== Caenorhabditis elegans Modifier of protein aggregation 4 (moag-4) [Q9BKU8] ==

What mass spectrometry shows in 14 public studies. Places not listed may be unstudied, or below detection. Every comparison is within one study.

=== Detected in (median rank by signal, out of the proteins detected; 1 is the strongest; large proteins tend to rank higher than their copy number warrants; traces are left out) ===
* L4 larva | rank 700 of 6000 (1 study)
* whole body | rank 990 of 5200 (4 studies, 820 to 1600)
* whole organism | rank 1500 of 4800 (4 studies, 1100 to 3000)
* young adult | rank 2200 of 5400 (1 study)
* whole animal | rank 2400 of 4700 (4 studies, 1500 to 3300)

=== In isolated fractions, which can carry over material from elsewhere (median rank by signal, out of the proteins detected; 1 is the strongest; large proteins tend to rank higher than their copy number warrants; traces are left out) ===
* L4 larva, mitochondria | rank 1300 of 5900 (1 study)

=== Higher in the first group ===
* daf-2(e1370) vs wild type, both at day 15 of adulthood [whole adult C. elegans worms]: 2.2× (n=4)

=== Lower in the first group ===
* ufd-3 mutant vs wild type [whole Caenorhabditis elegans worms]: 2.3× (n=3)
* 15 °C vs 20 °C, both vehicle control (HCl) [whole adult wild-type Caenorhabditis elegans worms]: 1.7× (n=4)

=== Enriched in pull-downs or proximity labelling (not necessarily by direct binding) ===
* UV-crosslinked vs non-crosslinked oligo(dT) capture, wild type [oligo(dT) pull-downs from young adult wild-type Caenorhabditis elegans worms]: quantified only in WT crosslinked (n=2)